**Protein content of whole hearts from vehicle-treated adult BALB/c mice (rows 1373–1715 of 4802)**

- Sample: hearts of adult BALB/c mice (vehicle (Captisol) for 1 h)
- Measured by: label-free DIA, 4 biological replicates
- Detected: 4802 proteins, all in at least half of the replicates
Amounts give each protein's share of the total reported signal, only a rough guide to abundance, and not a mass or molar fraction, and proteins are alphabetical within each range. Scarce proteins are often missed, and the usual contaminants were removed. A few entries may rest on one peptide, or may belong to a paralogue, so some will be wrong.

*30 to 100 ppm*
gene_name	description
2310061I04Rik	2310061I04Rik protein
A0A068F126	Glyco-gag polyprotein
Aars1	Alanine--tRNA ligase, cytoplasmic
Abcb7	Iron-sulfur clusters transporter ABCB7, mitochondrial
Abce1	ATP-binding cassette sub-family E member 1
Abhd12	Lysophosphatidylserine lipase ABHD12
Acp6	Lysophosphatidic acid phosphatase type 6
Actn3	Alpha-actinin-3
Acyp1	Acylphosphatase-1
Adcy6	Adenylate cyclase type 6
Ahsa1	Activator of 90 kDa heat shock protein ATPase homolog 1
Akap1	A-kinase anchor protein 1, mitochondrial
Aldh7a1	Alpha-aminoadipic semialdehyde dehydrogenase
Anp32b	Acidic leucine-rich nuclear phosphoprotein 32 family member B
Ap1b1	AP-1 complex subunit beta-1
Ap2b1	AP-2 complex subunit beta
Araf	Serine/threonine-protein kinase A-Raf
Arhgap27	Rho GTPase-activating protein 27
Arl8a	ADP-ribosylation factor-like protein 8A
Arpc3	Actin-related protein 2/3 complex subunit 3
Aspn	Asporin
Atic	Bifunctional purine biosynthesis protein ATIC
Atp6v1b2	V-type proton ATPase subunit B, brain isoform
Atpaf2	ATP synthase mitochondrial F1 complex assembly factor 2
Azgp1	Zinc-alpha-2-glycoprotein
Bag2	BAG family molecular chaperone regulator 2
Bgn	Biglycan
Blmh	Bleomycin hydrolase
Bola2	BolA-like protein 2
Bri3bp	BRI3-binding protein
Btf3l4	Transcription factor BTF3 homolog 4
Ca1	Carbonic anhydrase 1
Ca14	Carbonic anhydrase 14
Camk1	Calcium/calmodulin-dependent protein kinase type 1
Capn2	Calpain-2 catalytic subunit
Cars2	Probable cysteine--tRNA ligase, mitochondrial
Ccdc90b	Coiled-coil domain-containing protein 90B, mitochondrial
Cct5	T-complex protein 1 subunit epsilon
Cdc42bpb	Serine/threonine-protein kinase MRCK beta
Cdkn2aip	CDKN2A-interacting protein
Chchd7	Coiled-coil-helix-coiled-coil-helix domain-containing protein 7
Ciapin1	Anamorsin
Ckap5	Cytoskeleton-associated protein 5
Clcc1	Chloride channel CLIC-like protein 1
Clic5	Chloride intracellular channel protein 5
Clpp	ATP-dependent Clp protease proteolytic subunit, mitochondrial
Cndp2	Cytosolic non-specific dipeptidase
Cnn2	Calponin-2
Cnpy2	Protein canopy homolog 2
Cog6	Conserved oligomeric Golgi complex subunit 6
Col6a6	VWFA domain-containing protein
Cops3	COP9 signalosome complex subunit 3
Coq4	Ubiquinone biosynthesis protein COQ4 homolog, mitochondrial
Coro1b	Coronin-1B
Cp	Ceruloplasmin
Cpox	Oxygen-dependent coproporphyrinogen-III oxidase, mitochondrial
Cpped1	Serine/threonine-protein phosphatase CPPED1
Crk	Adapter molecule crk
Crkl	Crk-like protein
Cryz	Quinone oxidoreductase
Csnk2a1	Casein kinase II subunit alpha
Csnk2a2	Casein kinase II subunit alpha'
Ctbp1	C-terminal-binding protein 1
Cttn	Src substrate cortactin
Cyb5r1	NADH-cytochrome b5 reductase 1
Dcaf11	DDB1- and CUL4-associated factor 11
Dcakd	Dephospho-CoA kinase domain-containing protein
Dctn1	Dynactin subunit 1
Ddah2	Putative hydrolase DDAH2
Ddx23	Probable ATP-dependent RNA helicase DDX23
Dguok	Deoxyguanosine kinase 3
Dmac1	Distal membrane-arm assembly complex protein 1
Dnaja4	DnaJ homolog subfamily A member 4
Dnm2	Dynamin-2
Dync1i2	Cytoplasmic dynein 1 intermediate chain 2
Dynll1	Dynein light chain 1, cytoplasmic
Ece1	Endothelin-converting enzyme 1
Eif2b2	Translation initiation factor eIF2B subunit beta
Eif2b5	Translation initiation factor eIF2B subunit epsilon
Eif2s3x	Eukaryotic translation initiation factor 2 subunit 3, X-linked
Eif3d	Eukaryotic translation initiation factor 3 subunit D
Eif3f	Eukaryotic translation initiation factor 3 subunit F
Eif3g	Eukaryotic translation initiation factor 3 subunit G
Eif3j1	Eukaryotic translation initiation factor 3 subunit J-A
Eif3l	Eukaryotic translation initiation factor 3 subunit L
Eif4g1	Eukaryotic translation initiation factor 4, gamma 1
Elavl1	ELAV-like protein 1
Eml2	Echinoderm microtubule-associated protein-like 2
Exoc5	Exocyst complex component 5
Ezr	Ezrin
Fam174b	Membrane protein FAM174B
Fars2	Phenylalanine--tRNA ligase, mitochondrial
Fbln5	Fibulin-5
Fbp2	Fructose-1,6-bisphosphatase isozyme 2
Fetub	Fetuin-B
Fgf1	Fibroblast growth factor 1
Fkbp2	Peptidyl-prolyl cis-trans isomerase FKBP2
Fmo1	Flavin-containing monooxygenase 1
Fn3k	Fructosamine-3-kinase
Fubp1	Far upstream element-binding protein 1
Fxn	Frataxin, mitochondrial
Fyco1	FYVE and coiled-coil domain-containing protein 1
Gars1	Glycine--tRNA ligase
Gart	Trifunctional purine biosynthetic protein adenosine-3
Gimap4	GTPase IMAP family member 4
Gk	Glycerol kinase
Glrx	Glutaredoxin-1
Gm20547	Complement C2
Gm5409	trypsin
Gpalpp1	GPALPP motifs-containing protein 1
Gpc1	Glypican-1
Gstz1	Maleylacetoacetate isomerase
Guf1	Translation factor Guf1, mitochondrial
Guk1	Guanylate kinase
Hagh	Hydroxyacylglutathione hydrolase, mitochondrial
Hars1	Histidine--tRNA ligase, cytoplasmic
Hmgb3	High mobility group protein B3
Hnrnph1	Heterogeneous nuclear ribonucleoprotein H
Hnrnpr	Heterogeneous nuclear ribonucleoprotein Q
Hnrnpul2	Heterogeneous nuclear ribonucleoprotein U-like protein 2
Hprt1	Hypoxanthine-guanine phosphoribosyltransferase
Ier3ip1	Immediate early response 3-interacting protein 1
Impa1	Inositol-1-monophosphatase
Impa2	Inositol monophosphatase 2
Impdh2	Inosine-5'-monophosphate dehydrogenase 2
Ints7	Integrator complex subunit 7
Itga6	Integrin alpha-6
Itgav	Integrin alpha-V
Itpa	Inosine triphosphate pyrophosphatase
J3QQ30	
Jak1	Tyrosine-protein kinase
Kif5b	Kinesin-1 heavy chain
Kpna3	Importin subunit alpha-4
Lama5	Laminin subunit alpha-5
Lamp1	Lysosome-associated membrane glycoprotein 1
Lars2	Probable leucine--tRNA ligase, mitochondrial
Lclat1	Lysocardiolipin acyltransferase 1
Lims1	LIM and senescent cell antigen-like-containing domain protein
Lman1	Protein ERGIC-53
Lpp	Lipoma-preferred partner homolog
Lrrc47	Leucine-rich repeat-containing protein 47
Map1lc3a	Microtubule-associated protein 1 light chain 3 alpha
Map2k2	Dual specificity mitogen-activated protein kinase kinase 2
Map6	Microtubule-associated protein 6
Mapk14	Mitogen-activated protein kinase 14
Mapk8ip3	C-Jun-amino-terminal kinase-interacting protein 3
Mapre1	Microtubule-associated protein RP/EB family member 1
Mavs	Mitochondrial antiviral-signaling protein
Micos10	MICOS complex subunit Mic10
Mmab	Corrinoid adenosyltransferase MMAB
Mpv17	Mitochondrial inner membrane protein Mpv17
Mrpl15	Large ribosomal subunit protein uL15m
Mrps11	Small ribosomal subunit protein uS11m
Mrps24	Small ribosomal subunit protein uS3m
Mrps30	Large ribosomal subunit protein mL65
Mtrex	Exosome RNA helicase MTR4
Mtx1	Metaxin-1
Myadm	Myeloid-associated differentiation marker
Myof	Myoferlin
Myzap	Myocardial zonula adherens protein
Naa10	N-alpha-acetyltransferase 10
Nap1l1	Nucleosome assembly protein 1-like 1
Naxd	ATP-dependent (S)-NAD(P)H-hydrate dehydratase
Ncln	BOS complex subunit NCLN
Nes	Nestin
Nipsnap3b	Protein NipSnap homolog 3B
Nmt1	Glycylpeptide N-tetradecanoyltransferase 1
Npepl1	Probable aminopeptidase NPEPL1
Nrap	Nebulin-related-anchoring protein
Nt5dc3	5'-nucleotidase domain-containing protein 3
Ntn1	Netrin-1
Nubpl	Iron-sulfur cluster transfer protein NUBPL
Nudt2	Bis(5'-nucleosyl)-tetraphosphatase [asymmetrical]
Oplah	5-oxoprolinase
Osbp	Oxysterol-binding protein 1
Osbpl8	Oxysterol-binding protein-related protein 8
Pafah1b1	Platelet-activating factor acetylhydrolase IB subunit beta
Pak2	Serine/threonine-protein kinase PAK 2
Parl	Presenilin-associated rhomboid-like protein, mitochondrial
Pdcd10	Programmed cell death protein 10
Pdia6	Protein disulfide-isomerase A6
Pdk4	[Pyruvate dehydrogenase (acetyl-transferring)] kinase isozyme 4, mitochondrial
Pdp1	[Pyruvate dehydrogenase [acetyl-transferring]]-phosphatase 1, mitochondrial
Pf4	Platelet factor 4
Pfdn1	Prefoldin subunit 1
Pfkfb2	6-phosphofructo-2-kinase/fructose-2,6-bisphosphatase 2
Pgs1	CDP-diacylglycerol--glycerol-3-phosphate 3-phosphatidyltransferase, mitochondrial
Phka1	Phosphorylase b kinase regulatory subunit alpha, skeletal muscle isoform
Plaa	Phospholipase A-2-activating protein
Plekha6	Pleckstrin homology domain-containing family A member 6
Plg	Plasminogen
Plod1	Procollagen-lysine,2-oxoglutarate 5-dioxygenase 1
Pls3	Plastin-3
Plxnb2	Plexin-B2
Pmm2	Phosphomannomutase 2
Pnpla8	Calcium-independent phospholipase A2-gamma
Poldip2	Polymerase delta-interacting protein 2
Polr2g	DNA-directed RNA polymerase II subunit RPB7
Por	NADPH--cytochrome P450 reductase
Ppat	Amidophosphoribosyltransferase
Ppfibp1	Liprin-beta-1
Ppid	Peptidyl-prolyl cis-trans isomerase D
Ppm1l	Protein phosphatase 1L
Ppp1r12a	Protein phosphatase 1 regulatory subunit 12A
Ppt1	Palmitoyl-protein thioesterase 1
Preb	Guanine nucleotide-exchange factor SEC12
Psmb1	Proteasome subunit beta type-1
Psmc5	26S proteasome regulatory subunit 8
Psmd12	26S proteasome non-ATPase regulatory subunit 12
Psmd13	26S proteasome non-ATPase regulatory subunit 13
Psmd4	26S proteasome non-ATPase regulatory subunit 4
Psmd6	26S proteasome non-ATPase regulatory subunit 6
Psmd8	26S proteasome non-ATPase regulatory subunit 8
Ptcd3	Small ribosomal subunit protein mS39
Pycard	Apoptosis-associated speck-like protein containing a CARD
Rab12	Ras-related protein Rab-12
Rab22a	Ras-related protein Rab-22A
Rac2	Ras-related C3 botulinum toxin substrate 2
Ranbp1	Ran-specific GTPase-activating protein
Rap1a	Ras-related protein Rap-1A
Rbbp4	Histone-binding protein RBBP4
Rbbp9	Serine hydrolase RBBP9
Rbpms	RNA-binding protein with multiple splicing
Rdh14	Retinol dehydrogenase 14
Rer1	Protein RER1
Rheb	GTP-binding protein Rheb
Rhoa	Transforming protein RhoA
Rigi	Antiviral innate immune response receptor RIG-I
Rock2	Rho-associated protein kinase 2
Rpl23a	Large ribosomal subunit protein uL23
Rpl28	Large ribosomal subunit protein eL28
Rpl30	Large ribosomal subunit protein eL30
Rpl31	Large ribosomal subunit protein eL31
Rprd1b	Regulation of nuclear pre-mRNA domain-containing protein 1B
Rps11	Small ribosomal subunit protein uS17
Scarb2	Lysosome membrane protein 2
Sec31a	Protein transport protein Sec31A
Sec61g	Protein transport protein Sec61 subunit gamma
Sec63	Translocation protein SEC63 homolog
Septin7	Septin-7
Serpina1b	Serpina1a protein
Serpinb6b	NK13
Sfxn3	Sideroflexin-3
Shmt2	Serine hydroxymethyltransferase, mitochondrial
Slc25a24	Mitochondrial adenyl nucleotide antiporter SLC25A24
Slc25a36	Solute carrier family 25 member 36
Slc25a51	Mitochondrial nicotinamide adenine dinucleotide transporter SLC25A51
Slc44a2	Choline transporter-like protein 2
Smim5	Small integral membrane protein 5
Smpdl3a	Cyclic GMP-AMP phosphodiesterase SMPDL3A
Smyd2	N-lysine methyltransferase SMYD2
Snap47	Synaptosomal-associated protein 47
Snrpd2	Small nuclear ribonucleoprotein Sm D2
Snx12	Sorting nexin-12
Sord	Sorbitol dehydrogenase
Spag9	C-Jun-amino-terminal kinase-interacting protein 4
Sparc	SPARC
Srp19	Signal recognition particle 19 kDa protein
Srpk2	SRSF protein kinase 2
Srsf6	Serine/arginine-rich splicing factor 6
Surf1	Surfeit locus protein 1
Taldo1	Transaldolase
Tbl1xr1	F-box-like/WD repeat-containing protein TBL1XR1
Tecpr2	HPS5-like beta-propeller domain-containing protein
Tecr	Very-long-chain enoyl-CoA reductase
Tecrl	Trans-2,3-enoyl-CoA reductase-like
Tgfbi	Transforming growth factor-beta-induced protein ig-h3
Timm10	Mitochondrial import inner membrane translocase subunit Tim10
Timmdc1	Complex I assembly factor TIMMDC1, mitochondrial
Tinagl1	Tubulointerstitial nephritis antigen-like
Tma7	Translation machinery-associated protein 7
Tmem177	Transmembrane protein 177
Tmem186	Transmembrane protein 186
Tmlhe	Trimethyllysine dioxygenase, mitochondrial
Tollip	Toll-interacting protein
Tom1l2	TOM1-like protein 2
Tpd52l2	Tumor protein D54
Trip10	Cdc42-interacting protein 4
Trnt1	CCA tRNA nucleotidyltransferase 1, mitochondrial
Tubgcp2	Gamma-tubulin complex component 2
Txn2	Thioredoxin, mitochondrial
Txndc17	Thioredoxin domain-containing protein 17
Txnrd1	Thioredoxin reductase 1, cytoplasmic
Ubr3	E3 ubiquitin-protein ligase UBR3
Ubr5	E3 ubiquitin-protein ligase UBR5
Ucp3	Putative mitochondrial transporter UCP3
Usp9x	Ubiquitin carboxyl-terminal hydrolase 9X
Vav3	Guanine nucleotide exchange factor VAV3
Vps29	Vacuolar protein sorting-associated protein 29
Vps33b	Vacuolar protein sorting-associated protein 33B
Wars1	Tryptophan--tRNA ligase, cytoplasmic

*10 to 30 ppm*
gene	description
Actr10	Actin-related protein 10
Acyp2	Acylphosphatase-2
Afdn	Afadin
Aimp1	Aminoacyl tRNA synthase complex-interacting multifunctional protein 1
Ap1g1	AP-1 complex subunit gamma-1
Arid1a	AT-rich interactive domain-containing protein 1A
Bltp1	Bridge-like lipid transfer protein family member 1
Blvrb	Flavin reductase (NADPH)
Cacnb2	Voltage-dependent L-type calcium channel subunit beta-2
Capns1	Calpain small subunit 1
Castor2	Cytosolic arginine sensor for mTORC1 subunit 2
Col5a2	Collagen alpha-2(V) chain
Cst3	Cystatin-C
Cuta	Protein CutA
Dars2	Aspartate--tRNA ligase, mitochondrial
Dnajb4	DnaJ homolog subfamily B member 4
Eif3b	Eukaryotic translation initiation factor 3 subunit B
Elp6	Elongator complex protein 6
Emilin1	EMILIN-1
Fxr1	RNA-binding protein FXR1
Grsf1	G-rich sequence factor 1
Gtpbp1	GTP-binding protein 1
Heatr5a	HEAT repeat-containing protein 5A
Iscu	Iron-sulfur cluster assembly enzyme ISCU
Lta4h	Leukotriene A-4 hydrolase
Mapk3	Mitogen-activated protein kinase 3
Mrps26	Small ribosomal subunit protein mS26
Msrb3	Methionine-R-sulfoxide reductase B3, mitochondrial
Mterf2	Transcription termination factor 2, mitochondrial
Mxra8	Matrix remodeling-associated protein 8
Nans	N-acetylneuraminate-9-phosphate synthase
Nck1	SH2/SH3 adapter protein Nck1
Nsfl1c	NSFL1 cofactor p47
Pald1	Paladin
Pex19	Peroxisomal biogenesis factor 19
Plekha5	Pleckstrin homology domain containing, family A member 5
Ppih	Peptidyl-prolyl cis-trans isomerase
Ppp1r7	Protein phosphatase 1 regulatory subunit 7
Ppp2r2a	Serine/threonine-protein phosphatase 2A 55 kDa regulatory subunit B alpha isoform
Ppp3ca	Protein phosphatase 3 catalytic subunit alpha
Ppp3cb	Serine/threonine-protein phosphatase 2B catalytic subunit beta isoform
Psmd5	26S proteasome non-ATPase regulatory subunit 5
Ptges3	Prostaglandin E synthase 3
Rras	Ras-related protein R-Ras
Rtcb	RNA-splicing ligase RtcB homolog
Sh3bgrl	Adapter Sh3bgrl
Slc30a9	Proton-coupled zinc antiporter SLC30A9, mitochondrial
Smad2	Mothers against decapentaplegic homolog 2
Srp72	Signal recognition particle subunit SRP72
Vldlr	Very low-density lipoprotein receptor
Vps45	Vacuolar protein sorting-associated protein 45
Yme1l1	ATP-dependent zinc metalloprotease YME1L1